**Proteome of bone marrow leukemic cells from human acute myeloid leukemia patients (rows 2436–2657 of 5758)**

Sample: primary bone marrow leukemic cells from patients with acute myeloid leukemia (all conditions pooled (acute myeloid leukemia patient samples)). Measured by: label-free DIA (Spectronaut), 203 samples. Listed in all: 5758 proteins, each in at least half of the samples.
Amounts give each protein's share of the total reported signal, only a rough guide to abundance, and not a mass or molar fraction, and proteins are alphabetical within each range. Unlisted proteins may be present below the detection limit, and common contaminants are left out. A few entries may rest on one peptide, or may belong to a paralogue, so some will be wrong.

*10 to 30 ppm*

AAAS
AASDHPPT
ACAA1
ACADSB
ACAP1
ACSL5
ACTR10
ACYP1
AGO1
ALDH16A1
AP1S2
APOBR
ARAP1
ARSA
ATAD3B
ATXN10
ATXN3
BAK1
BCL2
BNIP3L
BRD3
BRD4
BRK1
C8orf82
CARD19
CARS2
CASP8
CCDC22
CCDC86
CD58
CDIPT
CDK1
CDK9
CHAMP1
CHMP6
CLPX
COL1A2
COQ5
CPSF1
CRAT
CROCC
CRTAP
CSNK2A2
CYBC1
DBN1
DDB2
DDX19A
DIMT1
DMAC2L
DNMT1
DOCK11
DPAGT1
DYRK1A
EHMT1
EIF2B5
ELAC2
ELF1
ELMOD2
ENTPD1
ERG
EXOSC5
EXOSC8
EXOSC9
FAF1
FGFR1OP2
FHL1
FN3KRP
FNTB
FRG1
FXR1
G3BP2
GABARAP
GATAD2B
GDI1
GFM1
GHITM
GNL3
GOLPH3
GON7
GPAA1
GRSF1
GTF2F2
H2AC20/H2AC18
HGH1
HK2
HSP90AB4P
IGBP1
IRF3
ISCA2
JAGN1
K7EQG2, Uncharacterized protein
KBTBD11
KCNK17
KRR1
LEMD2
LRCH4
LSM4
M0R150
MFF
MGAM
MGAT2
MMAB
MPC1
MRPL19
MRPL2
MRPL53
MRPS17
MRPS31
MRPS35
MRRF
MTCH1
NBAS
NDUFA6
NDUFAF2
NDUFAF3
NDUFV3
NIFK
NME2P1
NME3
NOL11
NSDHL
NSL1
NUDT1
NUP85
OGT
P4HA1
PCCA
PDK3
PDLIM5
PITHD1
PLAA
PLCG2
PLGRKT
PLXNB2
PMM2
PNKD
POLR1F
POLR1G
PPAN
PPAT
PPP1R14B
PRKAA1
PRPF38B
PSMD12
PTCD3
PTDSS1
PTPN12
PTRH2
PTRHD1
PWP1
PYCR2
RAB37
RALA
RAP1A
RAP1GDS1
RASSF2
RBKS
RCOR3
RHAG
RMDN1
RNF113A
RNF20
RNMT
RPS6KA3
RPS6KA4
RRP15
RRP1B
SCAF4
SCARB2
SDE2
SEC23IP
SEH1L
SFXN5
SMS
SNAPIN
SPARC
SPG7
SPNS1
SPTA1
STAT2
STEAP3
STXBP3
SYNJ2BP
TACO1
TERF2
TGFB1
THEM6
THOP1
TIGAR
TM9SF4
TMA16
TMEM192
TMEM245
TMEM63A
TOMM34
TOMM40
TOR1A
TPMT
TSC22D4
TTC1
TUBAL3
TXN2
UBE2B
UBE2J1
UBXN7
UGT2B17/UGT2B15
UHRF1
USP15
USP39
USP9X
UTP15
UTP6
VAC14
VAV3
VPS33A
VRK3
VTI1B
WDR12
WTAP
YARS2
ZC3H14
ZNHIT6